**Macaca mulatta ASAH1, Acid ceramidase**

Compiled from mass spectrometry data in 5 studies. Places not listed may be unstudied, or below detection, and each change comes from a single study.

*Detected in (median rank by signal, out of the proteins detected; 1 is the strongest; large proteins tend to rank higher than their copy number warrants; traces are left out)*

- seminal plasma — rank 290 of 1600 (1 study)
- aqueous humor — rank 100 of 170 (1 study)
- pituitary gland — rank 690 of 7200 (1 study)
- kidney — rank 770 of 5900 (1 study)
- duodenum — rank 840 of 5900 (1 study)
- cecum — rank 930 of 6500 (1 study)
- stomach — rank 980 of 6600 (1 study)
- heart — rank 730 of 3300 (1 study)
- hippocampus — rank 1100 of 5800 (1 study)
- carotid artery — rank 1100 of 4500 (1 study)
- uterus — rank 1200 of 4800 (1 study)
- frontal pole — rank 1300 of 6000 (1 study)
- cerebrospinal fluid — rank 480 of 750 (1 study)
- fallopian tube — rank 1400 of 6400 (1 study)
- thymus — rank 1500 of 6800 (1 study)
- supramarginal gyrus — rank 1600 of 6200 (1 study)
- aortic arch — rank 1500 of 4800 (1 study)
- facial skin — rank 1600 of 3400 (1 study)
- skin of back — rank 2100 of 5300 (1 study)
- ovary — rank 1900 of 4400 (1 study)
- femoral artery — rank 1800 of 3500 (1 study)
- adrenal gland — rank 4300 of 7100 (1 study)

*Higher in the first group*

- gestation day 110 vs day 85 — albumin-depleted amniotic fluid from pregnant rhesus macaques — 1.6× (n=7)
- gestation day 135 vs day 85 — albumin-depleted amniotic fluid from pregnant rhesus macaques — 1.8× (n=7)

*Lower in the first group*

- rejection ongoing vs surviving non-rejected graft — aqueous humor of rhesus macaques with porcine corneal xenografts — 2.9× (n=5)